== Pseudomonas aeruginosa gabT (4-aminobutyrate aminotransferase) ==

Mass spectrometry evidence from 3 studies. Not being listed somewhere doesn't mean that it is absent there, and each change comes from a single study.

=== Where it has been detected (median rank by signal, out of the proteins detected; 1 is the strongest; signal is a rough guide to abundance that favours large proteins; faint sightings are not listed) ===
  pellicle biofilm  #32 of 1800 (1 study)

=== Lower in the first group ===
  nutrient-replete growth vs 48 h nitrogen starvation [Pseudomonas aeruginosa UCBPP-PA14 cells in MOPS minimal medium]: 1.9-fold (n=4)

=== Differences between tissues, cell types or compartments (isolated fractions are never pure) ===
  polyphosphate granule-enriched pellet vs whole cell lysate [Pseudomonas aeruginosa UCBPP-PA14 cells grown in minimal medium]: quantified only in Whole lysate (n=2)